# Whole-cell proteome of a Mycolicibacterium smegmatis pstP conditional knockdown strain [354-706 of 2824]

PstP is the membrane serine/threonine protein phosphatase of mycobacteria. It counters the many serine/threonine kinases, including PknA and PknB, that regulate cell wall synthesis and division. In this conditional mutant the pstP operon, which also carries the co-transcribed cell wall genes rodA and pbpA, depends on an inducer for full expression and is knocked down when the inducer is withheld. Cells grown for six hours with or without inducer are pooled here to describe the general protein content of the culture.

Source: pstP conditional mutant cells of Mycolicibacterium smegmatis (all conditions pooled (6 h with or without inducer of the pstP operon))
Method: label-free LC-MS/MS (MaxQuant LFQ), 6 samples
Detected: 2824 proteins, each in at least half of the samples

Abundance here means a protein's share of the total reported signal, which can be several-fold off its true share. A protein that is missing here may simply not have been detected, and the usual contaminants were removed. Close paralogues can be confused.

gene	name	abundance (%)	seen in
MSMEG_0919	HBHA-like protein	0.059	6/6
mak	Maltokinase	0.059	6/6
MSMEG_6512	Acyl-CoA dehydrogenase	0.059	6/6
MSMEG_2407	Aldo-keto reductase MSMEG_2407/MSMEI_2346	0.058	6/6
purK	N5-carboxyaminoimidazole ribonucleotide synthase	0.058	6/6
MSMEG_5198	Carnitinyl-CoA dehydratase	0.058	6/6
dop	Pup deamidase/depupylase	0.058	6/6
mspA/mspC/mspB/…	Porin MspA	0.058	6/6
MSMEG_6078	LpqE protein	0.057	6/6
metG	Methionine--tRNA ligase	0.057	6/6
MSMEG_1340	UPF0336 protein MSMEG_1340	0.057	6/6
MSMEG_0400	Peptide synthetase	0.057	6/6
MSMEG_2641	Enoyl-CoA hydratase	0.056	6/6
MSMEG_0639	ABC transporter ATP-binding protein	0.056	6/6
MSMEG_4306	Uncharacterized protein	0.056	6/6
MSMEG_4308	5-nucleotidase	0.055	6/6
MSMEG_0386	NAD dependent epimerase/dehydratase family protein	0.055	6/6
MSMEG_0002	6-phosphogluconate dehydrogenase	0.055	6/6
purA	Adenylosuccinate synthetase	0.055	6/6
ftsH	ATP-dependent zinc metalloprotease FtsH	0.055	6/6
pyc	Pyruvate carboxylase	0.054	6/6
fadE5	Broad-specificity linear acyl-CoA dehydrogenase FadE5	0.054	6/6
cmaA1	Cyclopropane-fatty-acyl-phospholipid synthase 1	0.054	6/6
MSMEG_4254	AMP-binding enzyme	0.053	6/6
infC	Translation initiation factor IF-3	0.053	6/6
MSMEG_2436	UPF0109 protein MSMEG_2436	0.053	6/6
MSMEG_5055	NAD-dependent malic enzyme	0.053	6/6
MSMEG_5680	Glyoxalase family protein	0.052	6/6
MSMEG_0239	O-acetylhomoserine/O-acetylserine sulfhydrylase	0.052	6/6
deaD	ATP-dependent RNA helicase DeaD	0.052	6/6
MSMEG_0531	Acyl-CoA dehydrogenase	0.052	6/6
priA	Phosphoribosyl isomerase A	0.051	6/6
ppk	Polyphosphate kinase	0.051	6/6
fadE25	Acyl-CoA dehydrogenase	0.05	6/6
pyrE	Orotate phosphoribosyltransferase	0.05	6/6
MSMEG_6284	Cyclopropane fatty-acyl-phospholipid synthase	0.05	6/6
pat	Aromatic amino acid aminotransferase	0.05	6/6
rne	Ribonuclease E	0.05	6/6
rpsZ	Small ribosomal subunit protein uS14B	0.05	6/6
MSMEG_1341	MaoC family protein	0.05	6/6
MSMEG_4684	Ribose 5-phosphate isomerase	0.05	6/6
mtrA	DNA-binding response regulator MtrA	0.05	6/6
xylB	Xylulokinase	0.049	6/6
purM	Phosphoribosylformylglycinamidine cyclo-ligase	0.049	6/6
MSMEG_4535	Trehalase	0.048	6/6
csd	Cysteine desulfurase	0.048	6/6
sppA	Putative protease IV Sppa	0.047	6/6
MSMEG_0948	UPF0336 protein MSMEG_0948	0.047	6/6
MSMEG_5404	AMP-dependent synthetase and ligase	0.047	6/6
MSMEG_4313	Glyoxalase/bleomycin resistance protein/dioxygenase	0.047	6/6
MSMEG_1049	Methyltransferase type 11	0.047	6/6
glgE	Alpha-1,4-glucan:maltose-1-phosphate maltosyltransferase	0.047	6/6
pntA	NAD(P) transhydrogenase alpha subunit	0.046	6/6
MSMEG_4401	Phosphonoacetaldehyde hydrolase	0.046	6/6
MSMEG_3662	LysM domain protein	0.046	6/6
groES	Co-chaperonin GroES	0.046	6/6
ftsE	Cell division ATP-binding protein FtsE	0.046	6/6
dapB	4-hydroxy-tetrahydrodipicolinate reductase	0.046	6/6
cfp29	29 kDa antigen CFP29	0.046	6/6
qcrB	Ubiquinol-cytochrome C reductase QcrB	0.046	6/6
thiD	Phosphomethylpyrimidine kinase	0.046	6/6
eccA1	ESX-1 secretion system protein EccA1	0.046	6/6
orB	Alpha oxoglutarate ferredoxin oxidoreductase, beta subunit	0.045	6/6
MSMEG_6511	Acyl-CoA dehydrogenase	0.045	6/6
infA	Translation initiation factor IF-1	0.045	6/6
pepE	Proline dipeptidase	0.045	6/6
MSMEG_4240	Polyprenyl synthetase	0.045	6/6
opcA	OpcA protein	0.045	6/6
MSMEG_0599	Acyl-CoA synthase	0.045	6/6
adoK	Adenosine kinase	0.045	6/6
gdh	NAD-specific glutamate dehydrogenase	0.045	6/6
whiA	Probable cell division protein WhiA	0.044	6/6
MSMEG_0076	Antigen MTB48	0.044	6/6
purB	Adenylosuccinate lyase	0.044	6/6
add	Adenosine deaminase	0.044	6/6
mhpF	Acetaldehyde dehydrogenase 2	0.044	6/6
leuD	3-isopropylmalate dehydratase small subunit	0.044	6/6
bpa	Bacterial proteasome activator	0.044	6/6
MSMEG_2280	Pyruvate dehydrogenase	0.043	6/6
tylF	Macrocin-O-methyltransferase	0.043	6/6
ychF	Ribosome-binding ATPase YchF	0.043	6/6
chdC	Coproheme decarboxylase	0.043	6/6
gorA	Pyridine nucleotide-disulfide oxidoreductase dimerization region	0.043	6/6
far	Alpha-methylacyl-CoA racemase	0.043	6/6
aceA	Isocitrate lyase	0.043	6/6
MSMEG_2415	Hemerythrin HHE cation binding region	0.043	6/6
parB	ParB-like partition proteins	0.042	6/6
pgm	Phosphoglucomutase PgmA	0.042	6/6
MSMEG_6459	Ferredoxin-dependent glutamate synthase 1	0.042	6/6
MSMEG_1548	Glycerol dehydratase	0.042	6/6
MSMEG_1712	ABC transporter periplasmic-binding protein YtfQ	0.042	6/6
MSMEG_2739	Conserved transmembrane alanine and glycine rich protein	0.041	6/6
MSMEG_6434	Uncharacterized protein	0.041	6/6
adhE1	Oxidoreductase, zinc-binding dehydrogenase family protein	0.041	6/6
serS	Serine--tRNA ligase	0.041	6/6
MSMEG_6329	Glycolipid-binding family protein	0.041	6/6
pmmA	Phosphomannomutase PmmA	0.04	6/6
apeB	Probable M18 family aminopeptidase 2	0.04	6/6
MSMEG_4632	Saccharopine dehydrogenase	0.04	6/6
MSMEG_0900	Aldehyde dehydrogenase	0.04	6/6
trpA	Tryptophan synthase alpha chain	0.04	6/6
MSMEG_4476	Uncharacterized protein	0.04	6/6
MSMEG_6471	Glycine/D-amino acid oxidase	0.04	6/6
galU	UTP-glucose-1-phosphate uridylyltransferase	0.039	6/6
argF	Ornithine carbamoyltransferase	0.039	6/6
pgl	6-phosphogluconolactonase	0.039	6/6
metZ	O-succinylhomoserine sulfhydrylase	0.039	6/6
MSMEG_0859	Transcriptional regulator, TetR family	0.039	6/6
rplS	Large ribosomal subunit protein bL19	0.038	6/6
cysS	Cysteine--tRNA ligase	0.038	6/6
MSMEG_3594	Anthranilate dioxygenase reductase	0.038	6/6
hemD	Uroporphyrinogen-III synthase	0.038	6/6
MSMEG_1133	Bifunctional short chain isoprenyl diphosphate synthase	0.038	6/6
MSMEG_4723	Helicase HerA-like C-terminal domain-containing protein	0.038	6/6
leuA	2-isopropylmalate synthase	0.038	6/6
upp	Uracil phosphoribosyltransferase	0.038	6/6
trpE	Anthranilate synthase component 1	0.038	6/6
glnB	Nitrogen regulatory protein P-II	0.038	6/6
dapA	4-hydroxy-tetrahydrodipicolinate synthase	0.038	6/6
MSMEG_0102	Putative acyl-CoA dehydrogenase	0.038	6/6
MSMEG_6219	ATPase family protein associated with various cellular activities (AAA)	0.037	6/6
asnB	Asparagine synthase (Glutamine-hydrolyzing)	0.037	6/6
MSMEG_3810	Hydrolase	0.037	6/6
MSMEG_1642	ABC transporter, ATP-binding protein	0.037	6/6
MSMEG_4971	Oxidoreductase	0.036	6/6
fadD6	Fatty-acid-CoA ligase FadD6	0.036	6/6
MSMEG_5258	Steroid Delta-isomerase	0.036	6/6
MSMEG_0539	Crp/Fnr familytranscriptional regulator	0.036	6/6
sodC	Superoxide dismutase	0.036	6/6
menB	1,4-dihydroxy-2-naphthoyl-CoA synthase	0.036	6/6
MSMEG_4301	Acyl-CoA synthase	0.036	6/6
MSMEG_0876	Short chain dehydrogenase	0.036	6/6
MSMEG_6410	Putative Rieske 2Fe-2S iron-sulfur protein MSMEG_6410/MSMEI_6242	0.036	6/6
MSMEG_1030	Cyclohexanone monooxygenase	0.036	6/6
MSMEG_0401	Putative non-ribosomal peptide synthase	0.036	6/6
MSMEG_4299	Enoyl-CoA hydratase/isomerase	0.036	6/6
MSMEG_0930	Serine 3-dehydrogenase	0.036	6/6
phoU	Phosphate-specific transport system accessory protein PhoU	0.036	6/6
MSMEG_5834	Metallo-beta-lactamase superfamily protein	0.036	6/6
MSMEG_6241	ATPase associated with various cellular activities AAA_5	0.036	6/6
MSMEG_2121	Multiphosphoryl transfer protein (MTP)	0.036	6/6
dxs	1-deoxy-D-xylulose-5-phosphate synthase	0.036	6/6
MSMEG_3578	Putative cyclase	0.036	6/6
trpS	Tryptophan--tRNA ligase	0.035	6/6
ispD	2-C-methyl-D-erythritol 4-phosphate cytidylyltransferase	0.035	6/6
sigH	ECF RNA polymerase sigma factor SigH	0.035	6/6
MSMEG_4934	ATP:cob(I)alamin adenosyltransferase	0.035	6/6
MSMEG_1996	N5,N10-methylenetetrahydromethanopterin reductase-related protein	0.035	6/6
ahpD	Alkyl hydroperoxide reductase AhpD	0.035	6/6
mfd	Transcription-repair-coupling factor	0.035	6/6
desA2	Acyl-[ACP] desaturase	0.035	6/6
pstS	Phosphate-binding protein PstS	0.035	6/6
MSMEG_5225	Lipid droplet-associated protein	0.035	6/6
MSMEG_3155	Band 7 protein	0.035	6/6
rsfB	Anti-sigma factor antagonist	0.034	6/6
MSMEG_4537	Major membrane protein I	0.034	6/6
MSMEG_4755	Peptidase M20	0.034	6/6
MSMEG_6524	ABC Polyamine/Opine/Phosphonate transporter, periplasmic ligand binding protein	0.034	6/6
MSMEG_2117	Beta-glucoside-specific EII permease	0.034	6/6
mmpL3	Trehalose monomycolate exporter MmpL3	0.033	6/6
MSMEG_6086	Antibiotic biosynthesis monooxygenase	0.033	6/6
ligA	DNA ligase A	0.033	6/6
cobA	Putative multifunctional enzyme siroheme synthase Cysg	0.033	6/6
MSMEG_5837	Glutathione peroxidase	0.033	6/6
MSMEG_5061	Bacterial extracellular solute-binding protein	0.033	6/6
MSMEG_4362	Universal stress protein family protein	0.033	6/6
MSMEG_1937	Molybdopterin biosynthesis protein MoeB	0.033	6/6
dprE1	Decaprenylphosphoryl-beta-D-ribose oxidase	0.033	6/6
cwsA	Cell wall synthesis protein CwsA	0.033	6/6
MSMEG_1954	ABC1 family protein	0.033	6/6
MSMEG_4242	Conserved regulatory protein	0.033	6/6
MSMEG_2788	ATP/GTP-binding integral membrane protein	0.033	6/6
MSMEG_3420	Gluconate 5-dehydrogenase	0.033	3/6
hemE	Uroporphyrinogen decarboxylase	0.033	6/6
rpmF	Large ribosomal subunit protein bL32	0.033	6/6
ispG	4-hydroxy-3-methylbut-2-en-1-yl diphosphate synthase (flavodoxin)	0.033	6/6
clpX	ATP-dependent Clp protease ATP-binding subunit ClpX	0.033	6/6
recA	Protein RecA	0.032	6/6
fabD	Malonyl CoA-acyl carrier protein transacylase	0.032	6/6
pheS	Phenylalanine--tRNA ligase alpha subunit	0.032	6/6
mce	Methylmalonyl CoA epimerase	0.032	6/6
MSMEG_6317	Lipolytic enzyme, G-D-S-L	0.032	6/6
echA21	Delta3,5-delta2,4-dienoyl-CoA isomerase	0.032	6/6
MSMEG_6193	Anion-transporting ATPase	0.032	6/6
MSMEG_2528	Glycerate kinase	0.032	6/6
folP	Dihydropteroate synthase	0.032	6/6
MSMEG_0754	DUF3151 domain-containing protein	0.032	6/6
dprE2	Decaprenylphosphoryl-2-keto-beta-D-erythro-pentose reductase	0.032	6/6
pyrC	Dihydroorotase	0.032	6/6
MSMEG_6412	Uncharacterized protein	0.032	6/6
MSMEG_0536	Intracellular protease, PfpI family	0.032	6/6
MSMEG_2593	Gnat-family protein acetyltransferase	0.032	6/6
MSMEG_5458	Acetyltransferase Pat	0.031	6/6
MSMEG_2744	Phenazine biosynthesis PhzC/PhzF protein	0.031	6/6
MSMEG_5520	Luciferase family protein	0.031	6/6
uvrA	UvrABC system protein A	0.031	6/6
MSMEG_2083	Inositol monophosphatase	0.031	6/6
MSMEG_3748	Conserved membrane protein	0.031	6/6
purQ	Phosphoribosylformylglycinamidine synthase subunit PurQ	0.031	6/6
fbiA	Phosphoenolpyruvate transferase	0.031	6/6
ideR	Iron-dependent repressor IdeR	0.031	6/6
MSMEG_0391	Rmt3 protein	0.031	6/6
MSMEG_5796	Glycine cleavage T protein (Aminomethyl transferase)	0.031	6/6
rsfS	Ribosomal silencing factor RsfS	0.031	6/6
MSMEG_3280	ABC transporter solute-binding protein	0.031	6/6
MSMEG_3689	Sodium:solute symporter	0.03	6/6
MSMEG_1353	ABC1 family protein	0.03	6/6
htrA	Serine protease htrA	0.03	6/6
argC	N-acetyl-gamma-glutamyl-phosphate reductase	0.03	6/6
mhpD	2-keto-4-pentenoate hydratase	0.03	6/6
citA	Citrate (Si) synthase	0.03	6/6
MSMEG_1216	ABC-type transport system periplasmic substrate-binding protein	0.03	6/6
hisG	ATP phosphoribosyltransferase	0.03	6/6
MSMEG_3767	Acyl-CoA synthase	0.03	6/6
MSMEG_6596	5,10-methylenetetrahydrofolate reductase	0.03	6/6
MSMEG_0640	Oligopeptide transport ATP-binding protein OppD	0.03	6/6
MSMEG_6024	Acetoacetyl-CoA synthase	0.03	6/6
dnaJ	Chaperone protein DnaJ	0.03	6/6
MSMEG_2516	Putative oxidoreductase	0.03	6/6
aroB	3-dehydroquinate synthase	0.03	6/6
suhB	Inositol-1-monophosphatase	0.03	6/6
MSMEG_6754	MaoC like domain protein	0.03	6/6
MSMEG_0690	Iron-sulfur cluster-binding protein	0.029	6/6
MSMEG_2382	5-carboxymethyl-2-hydroxymuconate delta-isomerase	0.029	6/6
carA	Carbamoyl-phosphate synthase small chain	0.029	6/6
hisD	Histidinol dehydrogenase	0.029	6/6
MSMEG_4396	Isochorismatase hydrolase	0.029	6/6
pafA	Pup--protein ligase	0.029	6/6
MSMEG_0944	DNA binding domain, excisionase family protein	0.029	6/6
MSMEG_4976	Isochorismatase hydrolase	0.029	6/6
fadD36	Acyl-CoA synthase	0.029	6/6
orn	Oligoribonuclease	0.029	6/6
purT	Formate-dependent phosphoribosylglycinamide formyltransferase	0.029	6/6
MSMEG_4633	Peptidase S9, prolyl oligopeptidase	0.029	6/6
atpC	ATP synthase epsilon chain	0.029	6/6
fadB4	NADPH quinone oxidoreductase FadB4	0.029	6/6
MSMEG_0108	Acyl-CoA dehydrogenase	0.029	6/6
MSMEG_0048	Pyridoxamine 5-phosphate oxidase family protein	0.028	6/6
MSMEG_6502	EfeO-type cupredoxin-like domain-containing protein	0.028	6/6
MSMEG_1544	PduO protein	0.028	6/6
mrp	Iron-sulfur cluster carrier protein	0.028	6/6
MSMEG_4917	Tetratricopeptide repeat domain protein	0.028	6/6
panC	Pantothenate synthetase	0.028	6/6
MSMEG_3645	BFN domain-containing protein	0.028	6/6
MSMEG_1061	Phosphohydrolase	0.028	6/6
MSMEG_6907	MmcI protein	0.028	6/6
thiG	Thiazole synthase	0.028	6/6
thiE	Thiamine-phosphate synthase	0.028	6/6
glgB	1,4-alpha-glucan branching enzyme GlgB	0.028	6/6
MSMEG_0092	Probable transcriptional regulatory protein	0.028	6/6
metH	Methionine synthase	0.028	6/6
ptrB	Protease 2	0.027	6/6
MSMEG_3095	D-ribose-binding periplasmic protein	0.027	6/6
mshC	L-cysteine:1D-myo-inositol 2-amino-2-deoxy-alpha-D-glucopyranoside ligase	0.027	6/6
argJ	Arginine biosynthesis bifunctional protein ArgJ	0.027	6/6
MSMEG_0858	Cell division control protein Cdc48	0.027	6/6
MSMEG_6565	N-acetyltransferase domain-containing protein	0.027	6/6
glpD2	Glycerol-3-phosphate dehydrogenase	0.027	6/6
fadE6	Acyl-CoA dehydrogenase FadE6	0.027	6/6
ppc	Phosphoenolpyruvate carboxylase	0.027	6/6
MSMEG_2658	Beta-lactamase	0.027	6/6
MSMEG_0703	Mycothiol-dependent maleylpyruvate isomerase metal-binding domain-containing protein	0.027	6/6
pntB	NAD(P) transhydrogenase subunit beta	0.027	6/6
MSMEG_4464	Modulator of DNA gyrase	0.027	6/6
MSMEG_6195	Anion-transporting ATPase	0.026	6/6
MSMEG_5485	Molybdopterin biosynthesis protein	0.026	6/6
rph	Ribonuclease PH	0.026	6/6
MSMEG_6740	1-aminocyclopropane-1-carboxylate deaminase	0.026	6/6
ppiB	Peptidyl-prolyl cis-trans isomerase	0.026	6/6
cinA	CinA-like protein	0.026	6/6
MSMEG_5664	Peptidyl-prolyl cis-trans isomerase	0.026	6/6
der	GTPase Der	0.026	6/6
MSMEG_4188	Short chain dehydrogenase	0.026	6/6
MSMEG_3238	Sulfurtransferase	0.026	6/6
MSMEG_4709	Enoyl-CoA hydratase	0.026	6/6
bphI-2	4-hydroxy-2-oxovalerate aldolase 2	0.026	6/6
carD	RNA polymerase-binding transcription factor CarD	0.026	6/6
MSMEG_0415	Flavin reductase-like, FMN-binding protein	0.026	6/6
MSMEG_5706	DNA or RNA helicase of superfamily protein II	0.026	6/6
MSMEG_5943	MaoC-like dehydratase	0.026	6/6
ilvH	Acetolactate synthase small subunit	0.026	6/6
fadA6	Acetyl-CoA acetyltransferase	0.025	6/6
MSMEG_3253	SalK	0.025	6/6
MSMEG_4200	Peptidase M20	0.025	6/6
MSMEG_1419	Mitomycin antibiotics/polyketide fumonisin biosynthesis protein	0.025	6/6
tatD	Deoxyribonuclease	0.025	6/6
MSMEG_4342	Metallo-beta-lactamase	0.025	6/6
MSMEG_1010	Transcriptional regulator, TetR family protein	0.025	6/6
MSMEG_1655	Alpha/beta hydrolase fold protein	0.025	6/6
MSMEG_4381	Acetamidase/Formamidase	0.024	6/6
MSMEG_2728	Amino acid ABC transporter, ATP-binding protein	0.024	6/6
MSMEG_6280	Nucleoid-associated protein MSMEG_6280	0.024	6/6
MSMEG_5037	Oxidoreductase, FAD-binding	0.024	6/6
map	Methionine aminopeptidase	0.024	6/6
MSMEG_0418	Succinate dehydrogenase flavoprotein subunit	0.024	6/6
MSMEG_0863	Short chain dehydrogenase	0.024	6/6
aroA	3-phosphoshikimate 1-carboxyvinyltransferase	0.024	6/6
MSMEG_3574	TPR domain protein	0.024	6/6
MSMEG_5197	Acyl-CoA dehydrogenase	0.024	6/6
gltD	Glutamate synthase, NADH/NADPH, small subunit	0.024	6/6
MSMEG_6630	Uncharacterized protein MSMEG_6630	0.024	6/6
MSMEG_4193	Phosphoglycerate mutase	0.024	6/6
MSMEG_0224	O-methyltransferase	0.024	6/6
MSMEG_2669	Dienelactone hydrolase	0.023	6/6
MSMEG_0768	Rhodanese domain protein	0.023	6/6
MSMEG_4287	Conserved transmembrane protein	0.023	6/6
MSMEG_1047	NUDIX hydrolase	0.023	6/6
MSMEG_4715	Acyl-CoA dehydrogenase	0.023	6/6
MSMEG_4296	Protease	0.023	6/6
MSMEG_3950	Universal stress protein MSMEG_3950/MSMEI_3859	0.023	6/6
mkl	ABC transporter, ATP-binding protein	0.023	6/6
MSMEG_0688	Aspartate aminotransferase	0.023	6/6
MSMEG_1334	Glyoxalase II, GloB	0.023	6/6
mazG	Nucleoside triphosphate pyrophosphohydrolase	0.023	6/6
hisC	Histidinol-phosphate aminotransferase	0.023	6/6
thiO	Glycine oxidase ThiO	0.023	6/6
MSMEG_0084	Phosphocarrier protein HPr	0.023	6/6
proA	Gamma-glutamyl phosphate reductase	0.023	6/6
cysM	Cysteine synthase B	0.023	6/6
MSMEG_4192	DUF3090 domain-containing protein	0.023	6/6
MSMEG_6535	Elongation factor EF-G	0.023	6/6
MSMEG_2941	NAD dependent epimerase/dehydratase family protein	0.023	6/6
glmS	Glutamine--fructose-6-phosphate aminotransferase [isomerizing]	0.023	6/6
MSMEG_1060	Putative Lsr2 protein	0.023	6/6
prrA	DNA-binding response regulator PrrA	0.023	6/6
MSMEG_6400	Conserved transmembrane protein	0.022	6/6
pcd	Piperideine-6-carboxylic acid dehydrogenase	0.022	6/6
MSMEG_5442	Glutamate dehydrogenase	0.022	6/6
MSMEG_1265	Uncharacterized protein	0.022	6/6
MSMEG_5732	Monooxygenase	0.022	6/6
MSMEG_6363	Cysteine desulfurase family protein	0.022	6/6
MSMEG_1255	DNA helicase	0.022	6/6
cysNC	Adenylyl-sulfate kinase	0.022	6/6
MSMEG_3308	Universal stress protein UspA	0.022	6/6
ppgK	Polyphosphate glucokinase	0.022	6/6
ureC	Urease subunit alpha	0.022	6/6
manA	Mannose-6-phosphate isomerase, class I	0.022	6/6
MSMEG_2953	Ethyl tert-butyl ether degradation EthD	0.022	6/6
MSMEG_1051	Immunogenic protein MPB64/MPT64	0.022	6/6
MSMEG_3754	TPR-repeat-containing protein	0.022	6/6
xypA	Xylitol-binding protein	0.022	6/6
MSMEG_0814	Membrane protein	0.022	6/6
MSMEG_4658	Sugar ABC transporter substrate-binding protein	0.021	6/6
MSMEG_0371	MaoC like domain protein	0.021	6/6
espG1	ESX-1 secretion-associated protein EspG1	0.021	6/6
cynT	Carbonic anhydrase	0.021	6/6
rnz	Ribonuclease Z	0.021	6/6
phoP	DNA-binding response regulator PhoP	0.021	6/6
MSMEG_6235	Thiopurine S-methyltransferase (Tpmt) superfamily protein	0.021	6/6
gltB	Ferredoxin-dependent glutamate synthase 1	0.021	6/6
MSMEG_0887	Chorismate synthase	0.021	6/6
MSMEG_6409	Acyltransferase family protein	0.021	6/6
rnj	Ribonuclease J	0.021	6/6